== Chlorocebus sabaeus TRIM4 (Tripartite motif containing 4) [A0A0D9RZ10] ==

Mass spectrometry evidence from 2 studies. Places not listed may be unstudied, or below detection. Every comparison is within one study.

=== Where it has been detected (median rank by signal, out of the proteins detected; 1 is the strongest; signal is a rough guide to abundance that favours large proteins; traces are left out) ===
COS-7 cells; no. 1800 of 7900 (1 study)
Vero E6 cells; no. 3500 of 6100 (1 study)
Vero E6 cells (Chlorocebus sabaeus with Severe acute respiratory syndrome coronavirus 2); no. 4100 of 6100 (1 study)

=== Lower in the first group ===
Vero E6 African green monkey kidney cells | SARS-CoV-2 infection (24 h) vs mock | 1.4× (n=3)